# FAM96A – FeS_assembly_P domain-containing protein in Gallus gallus

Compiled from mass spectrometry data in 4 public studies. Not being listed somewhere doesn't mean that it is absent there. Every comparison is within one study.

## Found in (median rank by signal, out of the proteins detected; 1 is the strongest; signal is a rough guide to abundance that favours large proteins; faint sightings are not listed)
- DT40 cells: no. 3000 of 6100 (1 study)
- midbrain: no. 3300 of 5800 (1 study)
- chondrogenic micromass culture: no. 4100 of 5900 (1 study)
- brain: no. 4400 of 6300 (1 study)

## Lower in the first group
- chondrogenic micromass cultures from chicken embryonic limb bud chondroprogenitor cells | day 15 vs day 1 of chondrogenic culture | 1.9x (n=3)
- chondrogenic micromass cultures from chicken embryonic limb bud chondroprogenitor cells | day 6 vs day 1 of chondrogenic culture | 3.8x (n=3)